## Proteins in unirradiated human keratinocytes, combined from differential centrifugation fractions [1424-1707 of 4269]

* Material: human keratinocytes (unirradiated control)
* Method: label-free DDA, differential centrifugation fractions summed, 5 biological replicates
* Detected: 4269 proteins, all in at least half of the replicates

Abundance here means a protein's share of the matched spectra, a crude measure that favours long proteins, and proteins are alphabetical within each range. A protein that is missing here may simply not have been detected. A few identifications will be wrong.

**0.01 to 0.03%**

| symbol | protein |
| --- | --- |
| ABCF2 | ATP-binding cassette sub-family F member 2 |
| ABHD12 | Lysophosphatidylserine lipase ABHD12 |
| ADAM9 | Disintegrin and metalloproteinase domain-containing protein 9 |
| ADGRE5 | Adhesion G protein-coupled receptor E5 |
| ADH5 | Alcohol dehydrogenase class-3 |
| AFG3L2 | Mitochondrial inner membrane m-AAA protease component AFG3L2 |
| AGFG1 | Arf-GAP domain and FG repeat-containing protein 1 |
| ALG5 | Dolichyl-phosphate beta-glucosyltransferase |
| ANKFY1 | Rabankyrin-5 |
| ANXA9 | Annexin A9 |
| AP1M2 | AP-1 complex subunit mu-2 |
| AP2A2 | AP-2 complex subunit alpha-2 |
| AP3D1 | AP-3 complex subunit delta-1 |
| APEH | Acylamino-acid-releasing enzyme |
| APRT | Adenine phosphoribosyltransferase |
| ARFGAP2 | ADP-ribosylation factor GTPase-activating protein 2 |
| ARFGEF2 | Brefeldin A-inhibited guanine nucleotide-exchange protein 2 |
| ARHGAP23 | Rho GTPase-activating protein 23 |
| ARPC5L | Actin-related protein 2/3 complex subunit 5-like protein |
| ASCC3 | Activating signal cointegrator 1 complex subunit 3 |
| ATAD1 | Outer mitochondrial transmembrane helix translocase |
| ATAD3B | ATPase family AAA domain-containing protein 3B |
| ATL2/ATL1 | Atlastin-2 |
| ATP5F1D | ATP synthase F(1) complex subunit delta, mitochondrial |
| ATP5MF | ATP synthase F(0) complex subunit f, mitochondrial |
| ATP6V0D1 | V-type proton ATPase subunit d 1 |
| AUP1 | Lipid droplet-regulating VLDL assembly factor AUP1 |
| BCAS2 | Pre-mRNA-splicing factor SPF27 |
| BID | BH3-interacting domain death agonist |
| BLVRA | Biliverdin reductase A |
| BRK1 | Protein BRICK1 |
| BUD31 | Protein BUD31 homolog |
| CARHSP1 | Calcium-regulated heat-stable protein 1 |
| CC2D1A | Coiled-coil and C2 domain-containing protein 1A |
| CD276 | CD276 antigen |
| CDC42BPB | Serine/threonine-protein kinase MRCK beta |
| CDH3 | Cadherin-3 |
| CDK5RAP3 | CDK5 regulatory subunit-associated protein 3 |
| CHCHD2P9/CHCHD2 | Putative coiled-coil-helix-coiled-coil-helix domain-containing protein CHCHD2P9, mitochondrial |
| CHD4 | Chromodomain-helicase-DNA-binding protein 4 |
| CIRBP | Cold-inducible RNA-binding protein |
| CLIP1 | CAP-Gly domain-containing linker protein 1 |
| CNPY3 | Protein canopy homolog 3 |
| COPS3 | COP9 signalosome complex subunit 3 |
| COPZ1 | Coatomer subunit zeta-1 |
| COX7A2 | Cytochrome c oxidase subunit 7A2, mitochondrial |
| CPSF7 | Cleavage and polyadenylation specificity factor subunit 7 |
| CRYZ | Quinone oxidoreductase |
| CSTF1 | Cleavage stimulation factor subunit 1 |
| CTNNBL1 | Beta-catenin-like protein 1 |
| CYCS | Cytochrome c |
| DCPS | m7GpppX diphosphatase |
| DCTPP1 | dCTP pyrophosphatase 1 |
| DDX23 | Probable ATP-dependent RNA helicase DDX23 |
| DDX47 | Probable ATP-dependent RNA helicase DDX47 |
| DGKA | Diacylglycerol kinase alpha |
| DHX29 | ATP-dependent RNA helicase DHX29 |
| DIP2B | Disco-interacting protein 2 homolog B |
| DIS3 | Exosome complex exonuclease RRP44 |
| DPY30 | Protein dpy-30 homolog |
| DPYS/DPYSL3 | Dihydropyrimidinase |
| DSC3 | Desmocollin-3 |
| EHBP1L1 | EH domain-binding protein 1-like protein 1 |
| EIF2B3 | Translation initiation factor eIF2B subunit gamma |
| EIF3M | Eukaryotic translation initiation factor 3 subunit M |
| EML2 | Echinoderm microtubule-associated protein-like 2 |
| EPB41L2 | Band 4.1-like protein 2 |
| ERAP1 | Endoplasmic reticulum aminopeptidase 1 |
| ESYT2 | Extended synaptotagmin-2 |
| EXOSC6 | Exosome complex component MTR3 |
| FAM162A | Protein FAM162A |
| FAM83B | Protein FAM83B |
| FDPS | Farnesyl pyrophosphate synthase |
| FGD3 | FYVE, RhoGEF and PH domain-containing protein 3 |
| FKBP2 | Peptidyl-prolyl cis-trans isomerase FKBP2 |
| FKBP8 | Peptidyl-prolyl cis-trans isomerase FKBP8 |
| GBF1 | Golgi-specific brefeldin A-resistance guanine nucleotide exchange factor 1 |
| GCLC | Glutamate--cysteine ligase catalytic subunit |
| GCLM | Glutamate--cysteine ligase regulatory subunit |
| GDI1 | Rab GDP dissociation inhibitor alpha |
| GEMIN5 | Gem-associated protein 5 |
| GFM1 | Elongation factor G, mitochondrial |
| GLRX3 | Glutaredoxin-3 |
| GLS | Glutaminase kidney isoform, mitochondrial |
| GMDS | GDP-mannose 4,6 dehydratase |
| GNG10 | Guanine nucleotide-binding protein G(I)/G(S)/G(O) subunit gamma-10 |
| GNL3 | Guanine nucleotide-binding protein-like 3 |
| GOLGA5 | Golgin subfamily A member 5 |
| GOLGB1 | Golgin subfamily B member 1 |
| GSDMB | Gasdermin-B |
| GSK3B | Glycogen synthase kinase-3 beta |
| GTPBP4 | GTP-binding protein 4 |
| GYS1 | Glycogen [starch] synthase, muscle |
| HCCS | Holocytochrome c-type synthase |
| HIP1R | Huntingtin-interacting protein 1-related protein |
| HLA-DRB1 | HLA class II histocompatibility antigen, DRB1 beta chain |
| HMCES | Abasic site processing protein HMCES |
| HSPA6/HSPA7 | Heat shock 70 kDa protein 6 |
| HTATSF1 | 17S U2 SnRNP complex component HTATSF1 |
| IDH2 | Isocitrate dehydrogenase [NADP], mitochondrial |
| IGBP1 | Immunoglobulin-binding protein 1 |
| IGF2R | Cation-independent mannose-6-phosphate receptor |
| IGSF3 | Immunoglobulin superfamily member 3 |
| IK | Protein Red |
| INSR/IGF1R | Insulin receptor |
| IRF2BP2 | Interferon regulatory factor 2-binding protein 2 |
| IST1 | IST1 homolog |
| ITCH | E3 ubiquitin-protein ligase Itchy homolog |
| ITGB6 | Integrin beta-6 |
| KGD4 | Alpha-ketoglutarate dehydrogenase component 4 |
| KIAA1671 | Uncharacterized protein KIAA1671 |
| KRT80 | Keratin, type II cytoskeletal 80 |
| LAMP2 | Lysosome-associated membrane glycoprotein 2 |
| LAP3 | Cytosol aminopeptidase |
| LIMS1/LIMS2 | LIM and senescent cell antigen-like-containing domain protein 1 |
| LONP1 | Lon protease homolog, mitochondrial |
| LPCAT4 | Lysophospholipid acyltransferase LPCAT4 |
| LRRC8A | Volume-regulated anion channel subunit LRRC8A |
| LYPLA2 | Acyl-protein thioesterase 2 |
| MAP2K2 | Dual specificity mitogen-activated protein kinase kinase 2 |
| MAP2K3/MAP2K6 | Dual specificity mitogen-activated protein kinase kinase 3 |
| MBNL1/MBNL3 | Muscleblind-like protein 1 |
| MBOAT7 | Membrane-bound acylglycerophosphatidylinositol O-acyltransferase MBOAT7 |
| MCU | Calcium uniporter protein, mitochondrial |
| MFF | Mitochondrial fission factor |
| MMP14 | Matrix metalloproteinase-14 |
| MPI | Mannose-6-phosphate isomerase |
| MRPL13 | Large ribosomal subunit protein uL13m |
| MRPL28 | Large ribosomal subunit protein bL28m |
| MRPL3 | Large ribosomal subunit protein uL3m |
| MRPL38 | Large ribosomal subunit protein mL38 |
| MRPL39 | Large ribosomal subunit protein mL39 |
| MRPL4 | Large ribosomal subunit protein uL4m |
| MRPL45 | Large ribosomal subunit protein mL45 |
| MRPL49 | Large ribosomal subunit protein mL49 |
| MRPS23 | Small ribosomal subunit protein mS23 |
| MSH6 | DNA mismatch repair protein Msh6 |
| MTAP | S-methyl-5'-thioadenosine phosphorylase |
| NDRG1 | Protein NDRG1 |
| NDUFA12 | NADH dehydrogenase [ubiquinone] 1 alpha subcomplex subunit 12 |
| NDUFA2 | NADH dehydrogenase [ubiquinone] 1 alpha subcomplex subunit 2 |
| NDUFAF2 | NADH dehydrogenase [ubiquinone] 1 alpha subcomplex assembly factor 2 |
| NDUFB4 | NADH dehydrogenase [ubiquinone] 1 beta subcomplex subunit 4 |
| NDUFB5 | NADH dehydrogenase [ubiquinone] 1 beta subcomplex subunit 5, mitochondrial |
| NEDD8 | Ubiquitin-like protein NEDD8 |
| NFKB1 | Nuclear factor NF-kappa-B p105 subunit |
| NHP2 | H/ACA ribonucleoprotein complex subunit 2 |
| NIFK | MKI67 FHA domain-interacting nucleolar phosphoprotein |
| NMT2/NMT1 | Glycylpeptide N-tetradecanoyltransferase 2 |
| NOLC1 | Nucleolar and coiled-body phosphoprotein 1 |
| NPC1 | NPC intracellular cholesterol transporter 1 |
| NPC2 | NPC intracellular cholesterol transporter 2 |
| NT5E | 5'-nucleotidase |
| NUCKS1 | Nuclear ubiquitous casein and cyclin-dependent kinase substrate 1 |
| NUDT5 | ADP-sugar pyrophosphatase |
| NUMB | Protein numb homolog |
| NUP88 | Nuclear pore complex protein Nup88 |
| P4HA1 | Prolyl 4-hydroxylase subunit alpha-1 |
| PAFAH1B3 | Platelet-activating factor acetylhydrolase IB subunit alpha1 |
| PCNP | PEST proteolytic signal-containing nuclear protein |
| PCYOX1 | Prenylcysteine oxidase 1 |
| PDCD4 | Programmed cell death protein 4 |
| PDCD6 | Programmed cell death protein 6 |
| PDXDC2P/PDXDC1 | Putative pyridoxal-dependent decarboxylase domain-containing protein 2 |
| PDXK | Pyridoxal kinase |
| PELP1 | Proline-, glutamic acid- and leucine-rich protein 1 |
| PES1 | Pescadillo homolog |
| PFDN5 | Prefoldin subunit 5 |
| PGM1 | Phosphoglucomutase-1 |
| PGRMC1 | Membrane-associated progesterone receptor component 1 |
| PIN1P1/PIN1 | Putative PIN1-like protein |
| PIN4 | Peptidyl-prolyl cis-trans isomerase NIMA-interacting 4 |
| PITPNB | Phosphatidylinositol transfer protein beta isoform |
| PLOD1 | Procollagen-lysine,2-oxoglutarate 5-dioxygenase 1 |
| PLSCR1 | Phospholipid scramblase 1 |
| PMVK | Phosphomevalonate kinase |
| PNN | Pinin |
| PNPT1 | Polyribonucleotide nucleotidyltransferase 1, mitochondrial |
| POLR2B | DNA-directed RNA polymerase II subunit RPB2 |
| POR | NADPH--cytochrome P450 reductase |
| PPA2 | Inorganic pyrophosphatase 2, mitochondrial |
| PPFIA3/PPFIA4/PPFIA1 | Liprin-alpha-3 |
| PPFIBP1 | Liprin-beta-1 |
| PPID | Peptidyl-prolyl cis-trans isomerase D |
| PPME1 | Protein phosphatase methylesterase 1 |
| PPP1CB | Serine/threonine-protein phosphatase PP1-beta catalytic subunit |
| PPP1R18 | Phostensin |
| PPP1R7 | Protein phosphatase 1 regulatory subunit 7 |
| PPP1R8 | Nuclear inhibitor of protein phosphatase 1 |
| PPP5C | Serine/threonine-protein phosphatase 5 |
| PRKAR1A | cAMP-dependent protein kinase type I-alpha regulatory subunit |
| PRKCI | Protein kinase C iota type |
| PRKRA | Interferon-inducible double-stranded RNA-dependent protein kinase activator A |
| PRMT1/PRMT8 | Protein arginine N-methyltransferase 1 |
| PSMB3 | Proteasome subunit beta type-3 |
| PSMB7 | Proteasome subunit beta type-7 |
| PSMD9 | 26S proteasome non-ATPase regulatory subunit 9 |
| PSPC1 | Paraspeckle component 1 |
| PTK2B | Protein-tyrosine kinase 2-beta |
| PTPRM/PTPRK | Receptor-type tyrosine-protein phosphatase mu |
| PTTG1IP | Pituitary tumor-transforming gene 1 protein-interacting protein |
| RAB10 | Ras-related protein Rab-10 |
| RAB3GAP2 | Rab3 GTPase-activating protein non-catalytic subunit |
| RAB8A | Ras-related protein Rab-8A |
| RABGAP1 | Rab GTPase-activating protein 1 |
| RBM8A | RNA-binding protein 8A |
| RDH11 | Retinol dehydrogenase 11 |
| RMDN3 | Regulator of microtubule dynamics protein 3 |
| RPA2 | Replication protein A 32 kDa subunit |
| RPRD1B | Regulation of nuclear pre-mRNA domain-containing protein 1B |
| RRM1 | Ribonucleoside-diphosphate reductase large subunit |
| RRP12 | RRP12-like protein |
| RRS1 | Ribosome biogenesis regulatory protein homolog |
| RSU1 | Ras suppressor protein 1 |
| RTN3 | Reticulon-3 |
| RUFY1 | RUN and FYVE domain-containing protein 1 |
| S100A7/S100A7A | Protein S100-A7 |
| S100A9 | Protein S100-A9 |
| SCO1 | Protein SCO1 homolog, mitochondrial |
| SDCBP | Syntenin-1 |
| SEC11B/SEC11A | Putative signal peptidase complex catalytic subunit SEC11B |
| SEC61B | Protein transport protein Sec61 subunit beta |
| SEC62 | Translocation protein SEC62 |
| SF3A2 | Splicing factor 3A subunit 2 |
| SF3B5 | Splicing factor 3B subunit 5 |
| SFXN3 | Sideroflexin-3 |
| SH3GLB1 | Endophilin-B1 |
| SKP1 | S-phase kinase-associated protein 1 |
| SLC25A10 | Mitochondrial dicarboxylate carrier |
| SLC44A1 | Choline transporter-like protein 1 |
| SMARCA5 | SWI/SNF-related matrix-associated actin-dependent regulator of chromatin subfamily A member 5 |
| SMARCC2 | SWI/SNF complex subunit SMARCC2 |
| SMS | Spermine synthase |
| SMU1 | WD40 repeat-containing protein SMU1 |
| SNRPA | U1 small nuclear ribonucleoprotein A |
| SNRPA1 | U2 small nuclear ribonucleoprotein A' |
| SNRPC | U1 small nuclear ribonucleoprotein C |
| SNRPD1 | Small nuclear ribonucleoprotein Sm D1 |
| SNX5 | Sorting nexin-5 |
| SPAG9 | C-Jun-amino-terminal kinase-interacting protein 4 |
| SPCS2 | Signal peptidase complex subunit 2 |
| SPINT1 | Kunitz-type protease inhibitor 1 |
| SRM | Spermidine synthase |
| SRSF11 | Serine/arginine-rich splicing factor 11 |
| SRSF5 | Serine/arginine-rich splicing factor 5 |
| SRSF9 | Serine/arginine-rich splicing factor 9 |
| STEAP3 | Metalloreductase STEAP3 |
| STK10 | Serine/threonine-protein kinase 10 |
| STK3 | Serine/threonine-protein kinase 3 |
| STK39 | STE20/SPS1-related proline-alanine-rich protein kinase |
| STX5 | Syntaxin-5 |
| TAP2 | Antigen peptide transporter 2 |
| TBC1D10B | TBC1 domain family member 10B |
| TGM1 | Protein-glutamine gamma-glutamyltransferase K |
| THOP1 | Thimet oligopeptidase |
| TIAL1 | Nucleolysin TIAR |
| TIMM44 | Mitochondrial import inner membrane translocase subunit TIM44 |
| TIPRL | TIP41-like protein |
| TJP3 | Tight junction protein ZO-3 |
| TKFC | Triokinase/FMN cyclase |
| TMED7 | Transmembrane emp24 domain-containing protein 7 |
| TRA2A | Transformer-2 protein homolog alpha |
| TRAFD1 | TRAF-type zinc finger domain-containing protein 1 |
| TRMT10C | tRNA methyltransferase 10 homolog C |
| TSG101 | Tumor susceptibility gene 101 protein |
| TSPAN6 | Tetraspanin-6 |
| TXNDC12 | Thioredoxin domain-containing protein 12 |
| UBA2 | SUMO-activating enzyme subunit 2 |
| UBQLN1 | Ubiquilin-1 |
| UFC1 | Ubiquitin-fold modifier-conjugating enzyme 1 |
| UFM1 | Ubiquitin-fold modifier 1 |
| UGDH | UDP-glucose 6-dehydrogenase |
| UMPS | Uridine 5'-monophosphate synthase |
| UQCRHL/UQCRH | Cytochrome b-c1 complex subunit 6-like, mitochondrial |
| USP8 | Ubiquitin carboxyl-terminal hydrolase 8 |
| VAMP3 | Vesicle-associated membrane protein 3 |
| VANGL1 | Vang-like protein 1 |
| VAV2 | Guanine nucleotide exchange factor VAV2 |
| VPS45 | Vacuolar protein sorting-associated protein 45 |
| VRK1 | Serine/threonine-protein kinase VRK1 |
| XPNPEP1 | Xaa-Pro aminopeptidase 1 |
| XPO7 | Exportin-7 |
| ZC3H15 | Zinc finger CCCH domain-containing protein 15 |
| ZW10 | Centromere/kinetochore protein zw10 homolog |